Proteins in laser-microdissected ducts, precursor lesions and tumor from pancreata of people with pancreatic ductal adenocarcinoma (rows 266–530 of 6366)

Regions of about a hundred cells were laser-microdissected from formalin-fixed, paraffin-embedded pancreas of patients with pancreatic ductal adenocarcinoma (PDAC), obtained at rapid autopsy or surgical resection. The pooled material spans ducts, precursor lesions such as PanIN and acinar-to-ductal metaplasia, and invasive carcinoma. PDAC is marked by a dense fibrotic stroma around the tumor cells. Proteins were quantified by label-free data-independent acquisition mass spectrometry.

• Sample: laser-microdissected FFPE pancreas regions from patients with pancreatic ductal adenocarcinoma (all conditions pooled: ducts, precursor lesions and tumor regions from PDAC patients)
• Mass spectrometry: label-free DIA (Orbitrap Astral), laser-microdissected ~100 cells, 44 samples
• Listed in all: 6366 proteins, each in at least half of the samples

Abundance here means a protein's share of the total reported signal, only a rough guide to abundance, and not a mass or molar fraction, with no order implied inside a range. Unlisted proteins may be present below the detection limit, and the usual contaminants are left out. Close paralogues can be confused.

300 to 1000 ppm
gene	accession	protein_name
ABCB6	Q9NP58	ATP-binding cassette sub-family B member 6
ABHD14B	Q96IU4	Putative protein-lysine deacylase ABHD14B
ACAA2	P42765	3-ketoacyl-CoA thiolase, mitochondrial
ACO2	Q99798	Aconitate hydratase, mitochondrial
ACTN1	P12814	Alpha-actinin-1
ACTR3	P61158	Actin-related protein 3
ADH1C	P00326	Alcohol dehydrogenase 1C
ADH5	P11766	Alcohol dehydrogenase class-3
AGR3	Q8TD06	Anterior gradient protein 3
AK2	P54819	Adenylate kinase 2, mitochondrial
AK3	Q9UIJ7	GTP:AMP phosphotransferase AK3, mitochondrial
AKR1A1	P14550	Aldo-keto reductase family 1 member A1
AKR1D1	P51857	Aldo-keto reductase family 1 member D1
ALYREF	Q86V81	THO complex subunit 4
ANP32A	P39687	Acidic leucine-rich nuclear phosphoprotein 32 family member A
ANXA11	P50995	Annexin A11
ANXA3	P12429	Annexin A3
ANXA6	P08133	Annexin A6
APEX1	P27695	DNA repair nuclease/redox regulator APEX1
APMAP	Q9HDC9	Adipocyte plasma membrane-associated protein
APOA1	P02647	Apolipoprotein A-I
ARF6	P62330	ADP-ribosylation factor 6
ARHGDIA	P52565	Rho GDP-dissociation inhibitor 1
ARL6IP5	O75915	PRA1 family protein 3
ARPC2	O15144	Actin-related protein 2/3 complex subunit 2
ARPC3	O15145	Actin-related protein 2/3 complex subunit 3
ARPC5	O15511	Actin-related protein 2/3 complex subunit 5
ATP5F1C	P36542	ATP synthase F(1) complex subunit gamma, mitochondrial
ATP5F1D	P30049	ATP synthase F(1) complex subunit delta, mitochondrial
ATP5IF1	Q9UII2	ATPase inhibitor, mitochondrial
ATP5MG	O75964	ATP synthase F(0) complex subunit g, mitochondrial
BANF1	O75531	Barrier-to-autointegration factor
BGN	P21810	Biglycan
BSG	P35613	Basigin
CA2	P00918	Carbonic anhydrase 2
CALU	O43852	Calumenin
CAPN1	P07384	Calpain-1 catalytic subunit
CAPN2	P17655	Calpain-2 catalytic subunit
CBR1	P16152	Carbonyl reductase [NADPH] 1
CCT2	P78371	T-complex protein 1 subunit beta
CCT3	P49368	T-complex protein 1 subunit gamma
CCT6A	P40227	T-complex protein 1 subunit zeta
CEL	P19835	Bile salt-activated lipase
CELA3A	P09093	Chymotrypsin-like elastase family member 3A
CKAP4	Q07065	Cytoskeleton-associated protein 4
CNDP2	Q96KP4	Cytosolic non-specific dipeptidase
COL12A1	Q99715	Collagen alpha-1(XII) chain
COPB1	P53618	Coatomer subunit beta
COPB2	P35606	Coatomer subunit beta'
COX4I1	P13073	Cytochrome c oxidase subunit 4 isoform 1, mitochondrial
COX5A	P20674	Cytochrome c oxidase subunit 5A, mitochondrial
COX6C	P09669	Cytochrome c oxidase subunit 6C
CROCC	Q5TZA2	Rootletin
CSTB	P04080	Cystatin-B
CTNNA1	P35221	Catenin alpha-1
CTNNB1	P35222	Catenin beta-1
CTRB2	Q6GPI1	Chymotrypsinogen B2
CTSB	P07858	Cathepsin B
CTTN	Q14247	Src substrate cortactin
CYB5A	P00167	Cytochrome b5
DDT	P30046	D-dopachrome decarboxylase
DNAH8	Q96JB1	Dynein axonemal heavy chain 8
DPYSL2	Q16555	Dihydropyrimidinase-related protein 2
DSP	P15924	Desmoplakin
DYNC1H1	Q14204	Cytoplasmic dynein 1 heavy chain 1
EIF4A1	P60842	Eukaryotic initiation factor 4A-I
EIF4A3	P38919	Eukaryotic initiation factor 4A-III
EIF4H	Q15056	Eukaryotic translation initiation factor 4H
EIF5A	P63241	Eukaryotic translation initiation factor 5A-1
ETFB	P38117	Electron transfer flavoprotein subunit beta
FABP5	Q01469	Fatty acid-binding protein 5
FARSB	Q9NSD9	Phenylalanine--tRNA ligase beta subunit
FAU	P62861	Ubiquitin-like FUBI-ribosomal protein eS30 fusion protein
FBL	P22087	rRNA 2'-O-methyltransferase fibrillarin
FGB	P02675	Fibrinogen beta chain
FLNB	O75369	Filamin-B
FUBP1	Q96AE4	Far upstream element-binding protein 1
GLO1	Q04760	Lactoylglutathione lyase
GLUD1	P00367	Glutamate dehydrogenase 1, mitochondrial
GNAI3	P08754	Guanine nucleotide-binding protein G(i) subunit alpha-3
GNB2	P62879	Guanine nucleotide-binding protein G(I)/G(S)/G(T) subunit beta-2
GNG12	Q9UBI6	Guanine nucleotide-binding protein G(I)/G(S)/G(O) subunit gamma-12
GOT2	P00505	Aspartate aminotransferase, mitochondrial
GPX2	P18283	Glutathione peroxidase 2
GSTK1	Q9Y2Q3	Glutathione S-transferase kappa 1
H2AZ1/H2AZ2	P0C0S5	Histone H2A.Z
HADHA	P40939	Trifunctional enzyme subunit alpha, mitochondrial
HADHB	P55084	Trifunctional enzyme subunit beta, mitochondrial
HK1	P19367	Hexokinase-1
HLA-A	P04439	HLA class I histocompatibility antigen, A alpha chain
HNRNPAB	Q99729	Heterogeneous nuclear ribonucleoprotein A/B
HNRNPDL	O14979	Heterogeneous nuclear ribonucleoprotein D-like
HNRNPF	P52597	Heterogeneous nuclear ribonucleoprotein F
HNRNPL	P14866	Heterogeneous nuclear ribonucleoprotein L
HNRNPR	O43390	Heterogeneous nuclear ribonucleoprotein R
HNRNPUL2	Q1KMD3	Heterogeneous nuclear ribonucleoprotein U-like protein 2
HP	P00738	Haptoglobin
HPX	P02790	Hemopexin
HSD17B10	Q99714	3-hydroxyacyl-CoA dehydrogenase type-2
HYOU1	Q9Y4L1	Hypoxia up-regulated protein 1
IGHG2	P01859	Immunoglobulin heavy constant gamma 2
IGKV3-20	P01619	Immunoglobulin kappa variable 3-20
IGLC3	P0DOY3	Immunoglobulin lambda constant 3
IGLL5	B9A064	Immunoglobulin lambda-like polypeptide 5
ILF2	Q12905	Interleukin enhancer-binding factor 2
ITGB1	P05556	Integrin beta-1
JUP	P14923	Junction plakoglobin
KHSRP	Q92945	Far upstream element-binding protein 2
KPNB1	Q14974	Importin subunit beta-1
LAMP2	P13473	Lysosome-associated membrane glycoprotein 2
LAP3	P28838	Cytosol aminopeptidase
LGALS3BP	Q08380	Galectin-3-binding protein
LMAN1	P49257	Protein ERGIC-53
LMAN2	Q12907	Vesicular integral-membrane protein VIP36
LRRC59	Q96AG4	Leucine-rich repeat-containing protein 59
MAOA	P21397	Amine oxidase [flavin-containing] A
MATR3	P43243	Matrin-3
MDH1	P40925	Malate dehydrogenase, cytoplasmic
MT-CO2	P00403	Cytochrome c oxidase subunit 2
MYH14	Q7Z406	Myosin-14
NAMPT	P43490	Nicotinamide phosphoribosyltransferase
NDUFA13	Q9P0J0	NADH dehydrogenase [ubiquinone] 1 alpha subcomplex subunit 13
NNMT	P40261	Nicotinamide N-methyltransferase
NONO	Q15233	Non-POU domain-containing octamer-binding protein
NOP56	O00567	Nucleolar protein 56
NOP58	Q9Y2X3	Nucleolar protein 58
NUCKS1	Q9H1E3	Nuclear ubiquitous casein and cyclin-dependent kinase substrate 1
PA2G4	Q9UQ80	Proliferation-associated protein 2G4
PABPC1	P11940	Polyadenylate-binding protein 1
PAFAH1B2	P68402	Platelet-activating factor acetylhydrolase IB subunit alpha2
PCBP2	Q15366	Poly(rC)-binding protein 2
PCYOX1	Q9UHG3	Prenylcysteine oxidase 1
PDIA4	P13667	Protein disulfide-isomerase A4
PGAM1	P18669	Phosphoglycerate mutase 1
PGM1	P36871	Phosphoglucomutase-1
PNLIP	P16233	Pancreatic triacylglycerol lipase
PNN	Q9H307	Pinin
PPP1CA	P62136	Serine/threonine-protein phosphatase PP1-alpha catalytic subunit
PPP2CB	P62714	Serine/threonine-protein phosphatase 2A catalytic subunit beta isoform
PRDX4	Q13162	Peroxiredoxin-4
PRKAA1	Q13131	5'-AMP-activated protein kinase catalytic subunit alpha-1
PRKCSH	P14314	Glucosidase 2 subunit beta
PRKDC	P78527	DNA-dependent protein kinase catalytic subunit
PRPF19	Q9UMS4	Pre-mRNA-processing factor 19
PSMA4	P25789	Proteasome subunit alpha type-4
PSMA7	O14818	Proteasome subunit alpha type-7
PSMC6	P62333	26S proteasome regulatory subunit 10B
PSME1	Q06323	Proteasome activator complex subunit 1
PTGES3	Q15185	Prostaglandin E synthase 3
RAB10	P61026	Ras-related protein Rab-10
RAB11B	Q15907	Ras-related protein Rab-11B
RAB5C	P51148	Ras-related protein Rab-5C
RAB6A	P20340	Ras-related protein Rab-6A
RAB7A	P51149	Ras-related protein Rab-7a
RAB8A	P61006	Ras-related protein Rab-8A
RALY	Q9UKM9	RNA-binding protein Raly
RAP1A	P62834	Ras-related protein Rap-1A
RNH1	P13489	Ribonuclease inhibitor
RPL17	P18621	Large ribosomal subunit protein uL22
RPL19	P84098	Large ribosomal subunit protein eL19
RPL23A	P62750	Large ribosomal subunit protein uL23
RPL24	P83731	Large ribosomal subunit protein eL24
RPL26	P61254	Large ribosomal subunit protein uL24
RPL27	P61353	Large ribosomal subunit protein eL27
RPL30	P62888	Large ribosomal subunit protein eL30
RPL34	P49207	Large ribosomal subunit protein eL34
RPL38	P63173	Large ribosomal subunit protein eL38
RPL7	P18124	Large ribosomal subunit protein uL30
RPL7A	P62424	Large ribosomal subunit protein eL8
RPL9	P32969	Large ribosomal subunit protein uL6
RPN1	P04843	Dolichyl-diphosphooligosaccharide--protein glycosyltransferase subunit 1
RPN2	P04844	Dolichyl-diphosphooligosaccharide--protein glycosyltransferase subunit 2
RPS11	P62280	Small ribosomal subunit protein uS17
RPS14	P62263	Small ribosomal subunit protein uS11
RPS19	P39019	Small ribosomal subunit protein eS19
RPS24	P62847	Small ribosomal subunit protein eS24
RPS28	P62857	Small ribosomal subunit protein eS28
RPS3A	P61247	Small ribosomal subunit protein eS1
RPS5	P46782	Small ribosomal subunit protein uS7
RPS8	P62241	Small ribosomal subunit protein eS8
RTN4	Q9NQC3	Reticulon-4
SCARB2	Q14108	Lysosome membrane protein 2
SELENBP1	Q13228	Methanethiol oxidase
SEPTIN7	Q16181	Septin-7
SEPTIN9	Q9UHD8	Septin-9
SERPINB6	P35237	Serpin B6
SERPING1	P05155	Plasma protease C1 inhibitor
SH3BGRL3	Q9H299	SH3 domain-binding glutamic acid-rich-like protein 3
SLC25A24	Q6NUK1	Mitochondrial adenyl nucleotide antiporter SLC25A24
SND1	Q7KZF4	Staphylococcal nuclease domain-containing protein 1
SNRNP70	P08621	U1 small nuclear ribonucleoprotein 70 kDa
SNRPB	P14678	Small nuclear ribonucleoprotein-associated proteins B and B'
SNRPD2	P62316	Small nuclear ribonucleoprotein Sm D2
SNU13	P55769	NHP2-like protein 1
SOD2	P04179	Superoxide dismutase [Mn], mitochondrial
SPTAN1	Q13813	Spectrin alpha chain, non-erythrocytic 1
SPTBN1	Q01082	Spectrin beta chain, non-erythrocytic 1
SRSF1	Q07955	Serine/arginine-rich splicing factor 1
SSBP1	Q04837	Single-stranded DNA-binding protein, mitochondrial
SSR1	P43307	Translocon-associated protein subunit alpha
ST13	P50502	Hsc70-interacting protein
STIP1	P31948	Stress-induced-phosphoprotein 1
STMN1	P16949	Stathmin
STT3A	P46977	Dolichyl-diphosphooligosaccharide--protein glycosyltransferase subunit STT3A
TAGLN	Q01995	Transgelin
TALDO1	P37837	Transaldolase
TBCA	O75347	Tubulin-specific chaperone A
TCP1	P17987	T-complex protein 1 subunit alpha
TF	P02787	Serotransferrin
THBS1	P07996	Thrombospondin-1
TMED10	P49755	Transmembrane emp24 domain-containing protein 10
TMED9	Q9BVK6	Transmembrane emp24 domain-containing protein 9
TMEM109	Q9BVC6	Voltage-gated monoatomic cation channel TMEM109
TMPO	P42166	Lamina-associated polypeptide 2, isoform alpha
TPM1	P09493	Tropomyosin alpha-1 chain
TPP1	O14773	Tripeptidyl-peptidase 1
TRIM28	Q13263	Transcription intermediary factor 1-beta
TRPV3	Q8NET8	Transient receptor potential cation channel subfamily V member 3
TUBB2A	Q13885	Tubulin beta-2A chain
TUFM	P49411	Elongation factor Tu, mitochondrial
UBA1	P22314	Ubiquitin-like modifier-activating enzyme 1
UBE2N	P61088	Ubiquitin-conjugating enzyme E2 N
UQCRC1	P31930	Cytochrome b-c1 complex subunit 1, mitochondrial
VAT1	Q99536	Synaptic vesicle membrane protein VAT-1 homolog
VCP	P55072	Transitional endoplasmic reticulum ATPase
VDAC2	P45880	Non-selective voltage-gated ion channel VDAC2
VPS26A	O75436	Vacuolar protein sorting-associated protein 26A
YBX1	P67809	Y-box-binding protein 1
YWHAQ	P27348	14-3-3 protein theta
ZYX	Q15942	Zyxin

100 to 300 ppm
gene_name	accession	description
ACADVL	P49748	Very long-chain specific acyl-CoA dehydrogenase, mitochondrial
ACTR2	P61160	Actin-related protein 2
ALDH9A1	P49189	4-trimethylaminobutyraldehyde dehydrogenase
APRT	P07741	Adenine phosphoribosyltransferase
ARHGAP1	Q07960	Rho GTPase-activating protein 1
ARL1	P40616	ADP-ribosylation factor-like protein 1
BCAP31	P51572	B-cell receptor-associated protein 31
CCT4	P50991	T-complex protein 1 subunit delta
CUTA	O60888	Protein CutA
DDAH1	O94760	N(G),N(G)-dimethylarginine dimethylaminohydrolase 1
EIF4B	P23588	Eukaryotic translation initiation factor 4B
ERH	P84090	Enhancer of rudimentary homolog
FTH1	P02794	Ferritin heavy chain
FTL	P02792	Ferritin light chain
GNAI2	P04899	Guanine nucleotide-binding protein G(i) subunit alpha-2
HLA-B	P01889	HLA class I histocompatibility antigen, B alpha chain
HNRNPH3	P31942	Heterogeneous nuclear ribonucleoprotein H3
HSD17B4	P51659	Peroxisomal multifunctional enzyme type 2
IGKV3D-11/IGKV3-11	A0A0A0MRZ8	Immunoglobulin kappa variable 3D-11
IQGAP2	Q13576	Ras GTPase-activating-like protein IQGAP2
MESD	Q14696	LRP chaperone MESD
MLEC	Q14165	Malectin
NANS	Q9NR45	N-acetylneuraminate-9-phosphate synthase
OTUB1	Q96FW1	Ubiquitin thioesterase OTUB1
RBM14	Q96PK6	RNA-binding protein 14
RPS12	P25398	Small ribosomal subunit protein eS12
RPS23	P62266	Small ribosomal subunit protein uS12
S100A13	Q99584	Protein S100-A13
SNRPD1	P62314	Small nuclear ribonucleoprotein Sm D1
ST3GAL1	Q11201	CMP-N-acetylneuraminate-beta-galactosamide-alpha-2,3-sialyltransferase 1
SUMO2	P61956	Small ubiquitin-related modifier 2
TMX1	Q9H3N1	Thioredoxin-related transmembrane protein 1
U2AF2	P26368	Splicing factor U2AF 65 kDa subunit
UBE2V2	Q15819	Ubiquitin-conjugating enzyme E2 variant 2
YWHAH	Q04917	14-3-3 protein eta